**EH domain-containing protein 1 (EHD1) in Homo sapiens (entries 1 to 261 of 1306)**

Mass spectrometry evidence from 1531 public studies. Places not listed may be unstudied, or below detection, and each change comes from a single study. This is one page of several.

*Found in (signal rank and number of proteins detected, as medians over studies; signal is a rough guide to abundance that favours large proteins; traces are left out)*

- NCI-H929 cells: no. 75 of 8500 (1 study)
- JJN-3 cells: no. 120 of 8400 (1 study)
- OCI-Ly1 cells: no. 140 of 7900 (1 study)
- HUVEC-CS cells: no. 130 of 5900 (1 study)
- cultured breast cell line: no. 150 of 6900 (1 study)
- HCCLM3 cells: no. 150 of 5800 (1 study)
- gingival fibroblasts (Homo sapiens with Human alphaherpesvirus 1): no. 160 of 5200 (1 study)
- MDA-MB-231-LM2 cells: no. 170 of 5600 (1 study)
- EA.hy926 cells: no. 220 of 7900 (2 studies, 180 to 250)
- HFE145 cells: no. 120 of 2400 (1 study)
- SW1990 cells: no. 220 of 7000 (1 study)
- LM2 cells: no. 230 of 7400 (1 study)
- OECM-1 cells: no. 220 of 6700 (1 study)
- osteoblasts: no. 230 of 7100 (1 study)
- NCI-H1568 cells: no. 240 of 7200 (1 study)
- WI-38 cells: no. 140 of 2500 (1 study)
- cultured adipocytes: no. 220 of 6000 (1 study)
- dental pulp stem cells: no. 200 of 4400 (1 study)
- GAMG cells: no. 250 of 7000 (2 studies, 220 to 280)
- HFFF-TERT fibroblasts (Homo sapiens with human cytomegalovirus): no. 240 of 5800 (1 study)
- bronchial epithelial cells (Homo sapiens with Severe acute respiratory syndrome coronavirus 2): no. 230 of 5400 (1 study)
- blood neutrophils: no. 190 of 3500 (10 studies, middle half 180 to 260)
- Patu-T cells: no. 170 of 2800 (1 study)
- LX-2 cells: no. 280 of 7300 (2 studies, 250 to 300)
- low-grade serous ovarian carcinoma cell lines: no. 240 of 5500 (1 study)
- memory T cells: no. 250 of 5500 (1 study)
- HUVEC: no. 260 of 6000 (7 studies, 170 to 970)
- triple-negative breast cancer cells: no. 170 of 2300 (1 study)
- regulatory T cells: no. 200 of 3100 (1 study)
- blood platelets: no. 180 of 2600 (4 studies, 95 to 220)
- HMC3 cells: no. 330 of 8200 (1 study)
- BJ fibroblasts: no. 180 of 2500 (1 study)
- bronchial epithelial cells (Homo sapiens with Severe acute respiratory syndrome-related coronavirus): no. 280 of 5400 (1 study)
- B-ALL cells: no. 160 of 1800 (1 study)
- placental villi (Homo sapiens with Zika virus): no. 210 of 3200 (1 study)
- adipocytes: no. 230 of 3700 (2 studies, 210 to 250)
- kidney tubular epithelial cells: no. 360 of 9200 (1 study)
- SCaBER cells: no. 280 of 5400 (1 study)
- internal thoracic artery endothelial cells: no. 210 of 3000 (1 study)
- conventional CD4+ T cells: no. 210 of 3000 (1 study)
- CD3+ T cells: no. 220 of 3100 (1 study)
- dermal lymphatic endothelial cells: no. 270 of 4600 (1 study)
- MFM223 and MDA-MB-231 cells: no. 330 of 6900 (1 study)
- HFFF2 cells: no. 330 of 6700 (1 study)
- kidney tubulointerstitium: no. 340 of 6800 (1 study)
- HCC1937 cells: no. 260 of 4100 (1 study)
- neutrophils: no. 220 of 2900 (5 studies, 110 to 370)
- ECRF24 cells: no. 240 of 3300 (1 study)
- coronary artery endothelial cells: no. 240 of 3100 (3 studies, 130 to 840)
- SNU-C5 cells (Homo sapiens with Escherichia coli): no. 410 of 9100 (1 study)
- naive T cells: no. 320 of 5400 (1 study)
- dermal microvascular endothelial cells: no. 360 of 6700 (2 studies, 290 to 420)
- luminal progenitor cells: no. 340 of 5800 (1 study)
- coronary artery smooth muscle cells: no. 270 of 3600 (2 studies, 260 to 270)
- HFF-1 cells (Homo sapiens with Human betaherpesvirus 5): no. 320 of 5100 (1 study)
- platelets: no. 250 of 3100 (7 studies, 170 to 310)
- lymphoblastoid cells: no. 270 of 3600 (2 studies, 260 to 280)
- BJ-5ta cells: no. 370 of 6400 (1 study)
- U-87 MG cells: no. 330 of 5200 (4 studies, 270 to 750)
- trophectoderm stem cells: no. 250 of 3000 (1 study)
- bone marrow stromal stem cells: no. 280 of 3700 (1 study)
- mitral valve: no. 250 of 3000 (1 study)
- lentoid bodies: no. 440 of 8700 (1 study)
- hTERT RPE-1 cells: no. 400 of 7100 (3 studies, 230 to 850)
- OVCAR-8 cells: no. 370 of 6000 (3 studies, 220 to 1100)
- lung microvascular endothelial cells: no. 320 of 4600 (1 study)
- TEX cells: no. 390 of 6800 (1 study)
- mammary epithelial and breast cancer cell lines: no. 310 of 4300 (1 study)
- meibomian gland carcinoma cells: no. 290 of 3800 (1 study)
- SNU-C5 cells: no. 420 of 8000 (1 study)
- CD4+CCR6+ T cells: no. 340 of 5000 (1 study)
- placenta barrier model: no. 400 of 7000 (1 study)
- spleen: no. 270 of 3200 (1 study)
- H226 cells: no. 270 of 3100 (1 study)
- RC-K8 cells: no. 430 of 7800 (1 study)
- Burkitt lymphoma tumor: no. 340 of 4900 (1 study)
- SD-1 cells: no. 360 of 5700 (1 study)
- Hs 578T cells: no. 370 of 5600 (2 studies, 320 to 420)
- AsPC-1 cells: no. 310 of 4000 (3 studies, 260 to 450)
- endothelial cells: no. 260 of 2700 (2 studies, 120 to 390)
- MDA-MB-468 cells: no. 370 of 5600 (5 studies, 290 to 770)
- PC-3 cells: no. 360 of 5200 (9 studies, middle half 270 to 410)
- low-density neutrophils: no. 280 of 3200 (1 study)
- A549 cells (Homo sapiens with Human adenovirus C serotype 5): no. 380 of 5600 (1 study)
- SK-HEP-1 cells: no. 300 of 3600 (1 study)
- giant cell tumor of bone cells: no. 430 of 7000 (1 study)
- placental villi: no. 290 of 3200 (1 study)
- osteosarcoma cells: no. 440 of 7100 (1 study)
- iPSC-derived myoblasts: no. 390 of 5700 (1 study)
- peripheral blood mononuclear cells: no. 420 of 5900 (5 studies, 200 to 670)
- MDA-MB-231 cells: no. 360 of 4300 (38 studies, middle half 240 to 430)
- ARPE-19 cells: no. 440 of 6600 (2 studies, 330 to 560)
- Panc-1 cells: no. 410 of 5600 (8 studies, middle half 250 to 560)
- tumor pericytes: no. 410 of 5600 (1 study)
- A1847 cells: no. 360 of 4400 (1 study)
- Tig120 fibroblasts: no. 320 of 3500 (1 study)
- pleura: no. 410 of 5500 (1 study)
- 1321N1 cells: no. 580 of 11000 (1 study)
- olfactory neuroepithelial cells: no. 300 of 2900 (1 study)
- vertebra: no. 420 of 5700 (1 study)
- colon submucosa/wall: no. 310 of 3000 (1 study)
- HFFF2 cells (Homo sapiens with Human betaherpesvirus 5): no. 460 of 6800 (1 study)
- leukocytes: no. 170 of 880 (1 study)
- T47D cells: no. 370 of 4300 (8 studies, middle half 200 to 550)
- organotypic epidermis: no. 460 of 6700 (1 study)
- JeKo-1 cells: no. 420 of 5500 (1 study)
- white blood cells: no. 260 of 2100 (2 studies, 170 to 350)
- ovarian clear cell carcinoma cells: no. 450 of 6100 (1 study)
- fibroblastic foci: no. 300 of 2700 (1 study)
- PNT1A cells: no. 420 of 5300 (1 study)
- Caco-2 cells (Homo sapiens with Severe acute respiratory syndrome coronavirus 2): no. 420 of 5100 (4 studies, 350 to 760)
- kidney endothelial cells: no. 540 of 8500 (1 study)
- A549-hACE2 cells (Homo sapiens with Severe acute respiratory syndrome coronavirus 2): no. 480 of 6700 (1 study)
- MDA-MB-415 cells: no. 370 of 4000 (1 study)
- SQ20B cells: no. 340 of 3200 (1 study)
- podocytes: no. 300 of 2700 (2 studies, 280 to 330)
- SK-BR-3 cells: no. 440 of 5600 (3 studies, 400 to 1100)
- iPSC-derived astrocytes (Homo sapiens with JC polyomavirus): no. 520 of 7600 (1 study)
- A549 cells (Homo sapiens with Influenza B virus): no. 440 of 5300 (1 study)
- A549-hACE2 cells: no. 500 of 6700 (1 study)
- HLE-B3 cells: no. 410 of 4600 (1 study)
- KGN cells: no. 390 of 4100 (3 studies, 260 to 620)
- liver sinusoidal endothelial cells: no. 510 of 6800 (1 study)
- ABC-1 cells: no. 350 of 3300 (1 study)
- MCF7 and T47D cells: no. 530 of 7400 (1 study)
- activated CD4+ T cells: no. 360 of 3400 (1 study)
- testis: no. 470 of 5700 (1 study)
- Panc 10.05 cells: no. 460 of 5500 (1 study)
- NB4 cells: no. 440 of 4900 (2 studies, 41 to 840)
- myoblasts (Homo sapiens with Zika virus): no. 360 of 3300 (1 study)
- pelvis: no. 470 of 5400 (1 study)
- pancreatic cancer cell lines: no. 380 of 3500 (1 study)
- naive B cells: no. 380 of 3300 (2 studies, 230 to 520)
- A549 cells (Homo sapiens with Severe acute respiratory syndrome coronavirus 2): no. 420 of 4100 (4 studies, 170 to 980)
- HBEC3-KT cells: no. 450 of 4600 (1 study)
- cardiac fibroblasts: no. 370 of 3200 (2 studies, 350 to 390)
- bladder cancer cell lines: no. 460 of 4900 (1 study)
- cancer-associated fibroblasts: no. 540 of 6700 (2 studies, 260 to 820)
- SKM-1 cells: no. 520 of 6000 (1 study)
- vertebra bone marrow: no. 500 of 5400 (1 study)
- NALM-6 cells: no. 610 of 8100 (1 study)
- NCI-H1650 cells: no. 390 of 3300 (1 study)
- alveoli: no. 250 of 1400 (1 study)
- dermal fibroblasts: no. 500 of 5300 (10 studies, middle half 390 to 760)
- visceral adipose tissue: no. 330 of 2300 (3 studies, 290 to 780)
- endothelial colony forming cells: no. 630 of 8300 (1 study)
- right atrium: no. 500 of 5200 (2 studies, 400 to 600)
- A549 cells (Homo sapiens with Influenza A virus): no. 580 of 7100 (4 studies, 420 to 850)
- bone marrow mesenchymal stromal cells: no. 480 of 4800 (2 studies, 430 to 530)
- induced regulatory T cells: no. 410 of 3500 (1 study)
- skin fibroblasts: no. 440 of 4100 (9 studies, middle half 220 to 510)
- brown adipocytes: no. 390 of 3100 (1 study)
- OE33 cells: no. 480 of 4600 (2 studies, 470 to 480)
- HFF cells infected with parasites (Toxoplasma gondii with Homo sapiens): no. 450 of 4000 (1 study)
- iPSC-derived microglia: no. 490 of 4800 (4 studies, 120 to 1200)
- Hs 766T cells: no. 350 of 2400 (2 studies, 340 to 350)
- meningioma: no. 230 of 1100 (3 studies, 96 to 260)
- cardiac endothelial cells: no. 660 of 8400 (1 study)
- cultured cancer cells: no. 660 of 8300 (1 study)
- RPE1 cells: no. 400 of 3000 (5 studies, 220 to 500)
- HEL92.1.7 cells: no. 550 of 5800 (1 study)
- PANC-1 and stellate cell co-culture: no. 340 of 2200 (1 study)
- left atrium: no. 520 of 5300 (1 study)
- WM239A cells: no. 610 of 7200 (1 study)
- infrarenal aorta: no. 350 of 2300 (1 study)
- blood: no. 430 of 3400 (1 study)
- Hs68 cells: no. 250 of 1200 (1 study)
- hepatic stellate cells: no. 590 of 6400 (1 study)
- MKN45 cells: no. 360 of 2400 (1 study)
- pelvis bone marrow: no. 540 of 5500 (1 study)
- brain microvascular endothelial cells: no. 510 of 4900 (5 studies, 420 to 700)
- lung endothelial cells: no. 680 of 8500 (1 study)
- CFPAC-1 cells: no. 340 of 2200 (2 studies, 320 to 370)
- cerebellum: no. 450 of 3700 (5 studies, 240 to 780)
- right ventricle myocardium: no. 380 of 2600 (1 study)
- skeletal muscle myotubes: no. 440 of 3400 (2 studies, 150 to 720)
- retinal pigment epithelium: no. 630 of 7100 (1 study)
- LS1034 cells: no. 660 of 7900 (1 study)
- OKF6/TERT1 cells: no. 480 of 4100 (1 study)
- fibroblasts (Homo sapiens with Murine respirovirus): no. 650 of 7300 (1 study)
- WPMY-1 cells: no. 420 of 3100 (1 study)
- HCC827 cells: no. 510 of 4500 (2 studies, 180 to 840)
- H292 cells: no. 310 of 1700 (1 study)
- myospheres: no. 380 of 2500 (1 study)
- EGI-1 cells: no. 580 of 5800 (1 study)
- A375 cells: no. 580 of 5800 (15 studies, middle half 540 to 1100)
- blood serum: no. 280 of 1300 (1 study)
- BT-20 cells: no. 610 of 6000 (2 studies, 540 to 680)
- fibroblasts: no. 590 of 5700 (6 studies, 450 to 1700)
- A549-ACE2 cells (Homo sapiens with Severe acute respiratory syndrome-related coronavirus): no. 590 of 5700 (1 study)
- D283 Med cells: no. 770 of 9600 (1 study)
- umbilical artery: no. 180 of 500 (1 study)
- 3D intestinal model: no. 260 of 1100 (1 study)
- uterosacral ligament: no. 240 of 870 (1 study)
- MRC-5 cells: no. 390 of 2400 (2 studies, 150 to 630)
- C-28/I2 cells: no. 490 of 3800 (1 study)
- keratinocytes: no. 510 of 4100 (6 studies, 170 to 1100)
- thrombus: no. 340 of 1800 (2 studies, 280 to 390)
- trophoblast stem cells: no. 580 of 5200 (2 studies, 270 to 900)
- intervertebral disc (Homo sapiens with Mycobacterium tuberculosis): no. 300 of 1400 (1 study)
- TIG-3 cells: no. 670 of 6700 (1 study)
- brain endothelial cells: no. 750 of 8500 (1 study)
- blood outgrowth endothelial cells: no. 750 of 8300 (1 study)
- ACHN cells: no. 480 of 3400 (1 study)
- myoblasts: no. 420 of 2700 (2 studies, 400 to 440)
- cervical squamous cell carcinoma cells: no. 650 of 6300 (1 study)
- A549 cells: no. 650 of 6200 (28 studies, middle half 500 to 810)
- DKFZ-BT66 cells: no. 620 of 5700 (1 study)
- SW1710 cells: no. 410 of 2500 (1 study)
- A431/CCKBR cells: no. 490 of 3500 (1 study)
- SaOS-2 cells: no. 690 of 7000 (1 study)
- CD8+ T cells: no. 400 of 2400 (4 studies, 230 to 1300)
- subcutaneous adipose tissue: no. 460 of 3100 (4 studies, 180 to 630)
- SET-2 cells: no. 640 of 5900 (1 study)
- synovial fibroblasts: no. 530 of 4100 (2 studies, 300 to 760)
- SGBS preadipocytes: no. 420 of 2600 (1 study)
- HFFF-TERT fibroblasts: no. 690 of 6900 (2 studies, 650 to 740)
- DKFZ-BT40 cells: no. 630 of 5600 (1 study)
- embryo: no. 290 of 1200 (1 study)
- foreskin fibroblasts: no. 460 of 3000 (3 studies, 340 to 580)
- Caco-2 cells: no. 610 of 5200 (5 studies, 400 to 2900)
- SK-MEL-28 cells: no. 890 of 11000 (1 study)
- HFFF-TERT fibroblasts (Homo sapiens with Vaccinia virus): no. 710 of 6900 (2 studies, 670 to 750)
- aortic smooth muscle cells: no. 620 of 5300 (1 study)
- chronic lymphocytic leukemia cells: no. 530 of 3800 (3 studies, 240 to 670)
- UM-UC-3 cells: no. 550 of 4100 (2 studies)
- macrophages: no. 520 of 3600 (2 studies, 420 to 620)
- KG-1a cells: no. 670 of 6000 (1 study)
- IMR-90 cells: no. 750 of 7500 (1 study)
- Ewing sarcoma xenograft tumors (Homo sapiens with Mus musculus): no. 650 of 5600 (1 study)
- Caki-1 cells: no. 410 of 2200 (3 studies, 250 to 980)
- EBC-1 cells: no. 620 of 5000 (2 studies, 350 to 880)
- peripheral blood leukemia cells: no. 660 of 5600 (3 studies, 570 to 780)
- DU145 cells: no. 690 of 6200 (2 studies, 620 to 760)
- OPM-2 cells: no. 790 of 8100 (1 study)
- HPAF-II cells: no. 460 of 2700 (3 studies, 390 to 480)
- RD cells (Homo sapiens with Enterovirus A71): no. 450 of 2600 (1 study)
- intervertebral disc: no. 330 of 1400 (1 study)
- PC-3 and PC-3M cells: no. 460 of 2600 (1 study)
- HFF-1 cells: no. 610 of 4700 (4 studies, 340 to 790)
- RKO cells: no. 650 of 5200 (9 studies, middle half 580 to 910)
- lung: no. 510 of 3200 (10 studies, middle half 310 to 730)
- BEAS-2B cells: no. 640 of 5100 (2 studies, 560 to 730)
- SUM159PT cells: no. 670 of 5600 (6 studies, 590 to 960)
- limbal epithelial stem cells: no. 580 of 4100 (1 study)
- fibroblasts (Homo sapiens with human cytomegalovirus): no. 740 of 6600 (1 study)
- gingival crevicular fluid (Homo sapiens with microbial community): no. 450 of 2500 (1 study)
- iPSC-derived dopaminergic neurons: no. 850 of 8800 (1 study)
- SUIT-2 cells: no. 430 of 2300 (2 studies, 400 to 470)
- H1975 cells: no. 500 of 3000 (1 study)
- stratum corneum: no. 540 of 3500 (1 study)
- NCI-H838 cells: no. 510 of 3100 (1 study)
- bone marrow stromal cells: no. 480 of 2800 (2 studies, 450 to 520)
- OCI-AML3 cells: no. 600 of 4300 (3 studies, 600 to 1400)
- left ventricle: no. 660 of 5000 (3 studies, 560 to 940)
- thyroid gland: no. 600 of 4100 (2 studies, 400 to 790)
- BT-474 cells: no. 710 of 5800 (4 studies, 440 to 760)
- MEL202 R625G-DEG cells: no. 830 of 7900 (1 study)
- intestinal epithelial cell monolayers: no. 700 of 5500 (1 study)
- K029A cells: no. 770 of 6600 (1 study)
- bone marrow mesenchymal stem cells: no. 600 of 4000 (3 studies, 470 to 770)